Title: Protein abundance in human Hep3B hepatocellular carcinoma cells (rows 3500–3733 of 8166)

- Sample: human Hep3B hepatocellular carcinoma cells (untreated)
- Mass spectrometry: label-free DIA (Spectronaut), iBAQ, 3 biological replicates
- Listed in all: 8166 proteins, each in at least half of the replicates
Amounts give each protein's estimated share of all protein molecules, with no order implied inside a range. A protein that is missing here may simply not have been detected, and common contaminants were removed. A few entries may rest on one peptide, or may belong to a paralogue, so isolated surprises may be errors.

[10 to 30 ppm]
- ACTR10 Actin-related protein 10
- AGTRAP Type-1 angiotensin II receptor-associated protein
- AHCYL1 S-adenosylhomocysteine hydrolase-like protein 1
- AKAP1 A-kinase anchor protein 1, mitochondrial
- AKT2 RAC-beta serine/threonine-protein kinase
- ANKLE2 Ankyrin repeat and LEM domain-containing protein 2
- ANKMY2 Ankyrin repeat and MYND domain-containing protein 2
- ANKRD28 Serine/threonine-protein phosphatase 6 regulatory ankyrin repeat subunit A
- ANXA9 Annexin A9
- AP1S3 AP-1 complex subunit sigma-3
- ARHGAP12 Rho GTPase-activating protein 12
- ARHGEF12 Rho guanine nucleotide exchange factor 12
- ARHGEF18 Rho guanine nucleotide exchange factor 18
- ARID1A AT-rich interactive domain-containing protein 1A
- ARID3B AT-rich interactive domain-containing protein 3B
- ARRB2 Beta-arrestin-2
- ATP6V0A1 V-type proton ATPase 116 kDa subunit a 1
- ATXN2 Ataxin-2
- B3GAT3 Galactosylgalactosylxylosylprotein 3-beta-glucuronosyltransferase 3
- BCL10 B-cell lymphoma/leukemia 10
- BCL7B B-cell CLL/lymphoma 7 protein family member B
- BOD1 Biorientation of chromosomes in cell division protein 1
- BRAT1 Integrator complex assembly factor BRAT1
- C1GALT1 Glycoprotein-N-acetylgalactosamine 3-beta-galactosyltransferase 1
- CA12 Carbonic anhydrase 12
- CC2D1A Coiled-coil and C2 domain-containing protein 1A
- CCDC59 Thyroid transcription factor 1-associated protein 26
- CDC20 Cell division cycle protein 20 homolog
- CHAF1B Chromatin assembly factor 1 subunit B
- CHM Rab proteins geranylgeranyltransferase component A 1
- CHUK Inhibitor of nuclear factor kappa-B kinase subunit alpha
- CIAO2A Cytosolic iron-sulfur assembly component 2A
- CLIP2 CAP-Gly domain-containing linker protein 2
- CMAS N-acylneuraminate cytidylyltransferase
- CMSS1 Protein CMSS1
- COMMD8 COMM domain-containing protein 8
- CORO7 Coronin-7
- CPNE8 Copine-8
- CREG1 Protein CREG1
- CRTAP Cartilage-associated protein
- CRTC1 CREB-regulated transcription coactivator 1
- CRYZL1 Quinone oxidoreductase-like protein 1
- CUTC Copper homeostasis protein cutC homolog
- CWC27 Spliceosome-associated protein CWC27 homolog
- DBT Lipoamide acyltransferase component of branched-chain alpha-keto acid dehydrogenase complex, mitochondrial
- DDX10 Probable ATP-dependent RNA helicase DDX10
- DDX59 Probable ATP-dependent RNA helicase DDX59
- DHRS3 Short-chain dehydrogenase/reductase 3
- DICER1 Endoribonuclease Dicer
- DIMT1 Dimethyladenosine transferase
- DIS3L2 DIS3-like exonuclease 2
- EED Polycomb protein EED
- EEF1AKMT4 EEF1A lysine methyltransferase 4
- EIF2D Eukaryotic translation initiation factor 2D
- EPB41 Protein 4.1
- ERC1 ELKS/Rab6-interacting/CAST family member 1
- ERCC3 General transcription and DNA repair factor IIH helicase/translocase subunit XPB
- ESPN Espin
- ESRP1 Epithelial splicing regulatory protein 1
- ETFDH Electron transfer flavoprotein-ubiquinone oxidoreductase, mitochondrial
- FAM8A1 Protein FAM8A1
- FAM91A1 Protein FAM91A1
- FBXL12 F-box/LRR-repeat protein 12
- FBXO22 F-box only protein 22
- FGD4 FYVE, RhoGEF and PH domain-containing protein 4
- FMC1 Protein FMC1 homolog
- FN3KRP Ketosamine-3-kinase
- FRG1 Protein FRG1
- FTCD Formimidoyltransferase-cyclodeaminase
- FTL Ferritin light chain
- GALT Galactose-1-phosphate uridylyltransferase
- GBE1 1,4-alpha-glucan-branching enzyme
- GBF1 Golgi-specific brefeldin A-resistance guanine nucleotide exchange factor 1
- GCFC2 Intron Large complex component GCFC2
- GEMIN7 Gem-associated protein 7
- GINS3 DNA replication complex GINS protein PSF3
- GNAQ Guanine nucleotide-binding protein G(q) subunit alpha
- GNPAT Dihydroxyacetone phosphate acyltransferase
- GPATCH4 G patch domain-containing protein 4
- GPC6 Glypican-6
- GPHN Gephyrin
- GPRC5C G-protein coupled receptor family C group 5 member C
- GPX1 Glutathione peroxidase 1
- GRIPAP1 GRIP1-associated protein 1
- GSTT1 Glutathione S-transferase theta-1
- GTF2A1 Transcription initiation factor IIA subunit 1
- GTF2E2 Transcription initiation factor IIE subunit beta
- GTF2H2 General transcription factor IIH subunit 2
- GTF2H3 General transcription factor IIH subunit 3
- GYS1 Glycogen [starch] synthase, muscle
- H6PD GDH/6PGL endoplasmic bifunctional protein
- HAAO 3-hydroxyanthranilate 3,4-dioxygenase
- HIP1 Huntingtin-interacting protein 1
- HNF1A Hepatocyte nuclear factor 1-alpha
- HPS5 BLOC-2 complex member HPS5
- HSD11B2 11-beta-hydroxysteroid dehydrogenase type 2
- HSP90AA4P Putative heat shock protein HSP 90-alpha A4
- HTRA2 Serine protease HTRA2, mitochondrial
- IFRD1 Interferon-related developmental regulator 1
- IMPDH1 Inosine-5'-monophosphate dehydrogenase 1
- INTS11 Integrator complex subunit 11
- IRF2BP1 Interferon regulatory factor 2-binding protein 1
- KDM3B Lysine-specific demethylase 3B
- KNSTRN Small kinetochore-associated protein
- LGALSL Galectin-related protein
- LRRFIP2 Leucine-rich repeat flightless-interacting protein 2
- LRSAM1 E3 ubiquitin-protein ligase LRSAM1
- LUZP1 Leucine zipper protein 1
- LYZ Lysozyme C
- MAFF Transcription factor MafF
- MAK16 Protein MAK16 homolog
- MAP1S Microtubule-associated protein 1S
- MBNL2 Muscleblind-like protein 2
- MCAT Malonyl-CoA-acyl carrier protein transacylase, mitochondrial
- MDC1 Mediator of DNA damage checkpoint protein 1
- MED18 Mediator of RNA polymerase II transcription subunit 18
- MEMO1 Protein MEMO1
- MLLT1 Protein ENL
- MOB1A MOB kinase activator 1A
- MPG DNA-3-methyladenine glycosylase
- MRGBP MRG/MORF4L-binding protein
- MRPS14 Small ribosomal subunit protein uS14m
- MSRA Mitochondrial peptide methionine sulfoxide reductase
- MT-ATP6 ATP synthase F(0) complex subunit a
- MT-ND1 NADH-ubiquinone oxidoreductase chain 1
- MTCH1 Mitochondrial carrier homolog 1
- MTMR6 Phosphatidylinositol-3,5-bisphosphate 3-phosphatase MTMR6
- MYO1A Unconventional myosin-Ia
- NAT8 N-acetyltransferase 8
- NCK2 Cytoplasmic protein NCK2
- NCKAP1 Nck-associated protein 1
- NEK9 Serine/threonine-protein kinase Nek9
- NOL10 Nucleolar protein 10
- NSUN4 5-cytosine rRNA methyltransferase NSUN4
- NT5C3A Cytosolic 5'-nucleotidase 3A
- NVL Nuclear valosin-containing protein-like
- ODR4 Protein odr-4 homolog
- ORMDL3 ORM1-like protein 3
- PALM Paralemmin-1
- PAXBP1 PAX3- and PAX7-binding protein 1
- PDS5B Sister chromatid cohesion protein PDS5 homolog B
- PET100 Protein PET100 homolog, mitochondrial
- PFKFB3 6-phosphofructo-2-kinase/fructose-2,6-bisphosphatase 3
- PFN3 Profilin-3
- PHACTR4 Phosphatase and actin regulator 4
- PHLDB2 Pleckstrin homology-like domain family B member 2
- PIGK GPI-anchor transamidase
- PKN1 Serine/threonine-protein kinase N1
- PLEKHA5 Pleckstrin homology domain-containing family A member 5
- POLA2 DNA polymerase alpha subunit B
- POLE4 DNA polymerase epsilon subunit 4
- POU2F1 POU domain, class 2, transcription factor 1
- PPP1R10 Serine/threonine-protein phosphatase 1 regulatory subunit 10
- PPP3CB Serine/threonine-protein phosphatase 2B catalytic subunit beta isoform
- PRC1 Protein regulator of cytokinesis 1
- PRIM1 DNA primase small subunit
- PRORP Mitochondrial ribonuclease P catalytic subunit
- PTER N-acetyltaurine hydrolase
- PTPN2 Tyrosine-protein phosphatase non-receptor type 2
- PWP2 Periodic tryptophan protein 2 homolog
- PXMP2 Peroxisomal membrane protein 2
- QPCTL Glutaminyl-peptide cyclotransferase-like protein
- RABGEF1 Rab5 GDP/GTP exchange factor
- RACGAP1 Rac GTPase-activating protein 1
- RAF1 RAF proto-oncogene serine/threonine-protein kinase
- RAI14 Ankycorbin
- RANBP9 Ran-binding protein 9
- RBFOX2 RNA binding protein fox-1 homolog 2
- RBM5 RNA-binding protein 5
- RBPJ Recombining binding protein suppressor of hairless
- RHOT2 Mitochondrial Rho GTPase 2
- RMI2 RecQ-mediated genome instability protein 2
- RNGTT mRNA-capping enzyme
- RTF2 Replication termination factor 2
- SAAL1 Protein SAAL1
- SACM1L Phosphatidylinositol-3-phosphatase SAC1
- SELENOF Selenoprotein F
- SELP P-selectin
- SEPTIN6 Septin-6
- SESTD1 SEC14 domain and spectrin repeat-containing protein 1
- SETD3 Actin-histidine N-methyltransferase
- SFSWAP Splicing factor, suppressor of white-apricot homolog
- SGPL1 Sphingosine-1-phosphate lyase 1
- SH3BGRL Adapter SH3BGRL
- SLAIN2 SLAIN motif-containing protein 2
- SMARCA2 SWI/SNF-related matrix-associated actin-dependent regulator of chromatin subfamily A member 2
- SMARCC2 SWI/SNF complex subunit SMARCC2
- SNX15 Sorting nexin-15
- SNX17 Sorting nexin-17
- SORT1 Sortilin
- SOWAHC Ankyrin repeat domain-containing protein SOWAHC
- SOX9 Transcription factor SOX-9
- SPATA20 Spermatogenesis-associated protein 20
- SPC25 Kinetochore protein Spc25
- SPECC1 Cytospin-B
- SQLE Squalene monooxygenase
- SRFBP1 Serum response factor-binding protein 1
- SRPK2 SRSF protein kinase 2
- STAM2 Signal transducing adapter molecule 2
- STX17 Syntaxin-17
- SURF2 Surfeit locus protein 2
- TAF15 TATA-binding protein-associated factor 2N
- TAF7 Transcription initiation factor TFIID subunit 7
- TBC1D10B TBC1 domain family member 10B
- TBC1D22A TBC1 domain family member 22A
- TDP2 Tyrosyl-DNA phosphodiesterase 2
- TDRP Testis development-related protein
- TGFB1 Transforming growth factor beta-1 proprotein
- THOC2 THO complex subunit 2
- THOC5 THO complex subunit 5
- THOC7 THO complex subunit 7
- TLE1 Transducin-like enhancer protein 1
- TLE5 TLE family member 5
- TM7SF2 Delta(14)-sterol reductase TM7SF2
- TMEM126B Complex I assembly factor TMEM126B, mitochondrial
- TNPO3 Transportin-3
- TP53RK EKC/KEOPS complex subunit TP53RK
- TPD52L1 Tumor protein D53
- TPRKB EKC/KEOPS complex subunit TPRKB
- TRAM1 Translocating chain-associated membrane protein 1
- TRIP4 Activating signal cointegrator 1
- TSPYL1 Testis-specific Y-encoded-like protein 1
- TXNRD2 Thioredoxin reductase 2, mitochondrial
- UBASH3B Ubiquitin-associated and SH3 domain-containing protein B
- UFSP2 Ufm1-specific protease 2
- UQCC3 Ubiquinol-cytochrome-c reductase complex assembly factor 3
- UQCC5 Ubiquinol-cytochrome c reductase complex assembly factor 5
- UTP11 Probable U3 small nucleolar RNA-associated protein 11
- VPS16 Vacuolar protein sorting-associated protein 16 homolog
- VPS33A Vacuolar protein sorting-associated protein 33A
- VPS37C Vacuolar protein sorting-associated protein 37C
- VPS53 Vacuolar protein sorting-associated protein 53 homolog
- WDR46 WD repeat-containing protein 46
- WTAP Pre-mRNA-splicing regulator WTAP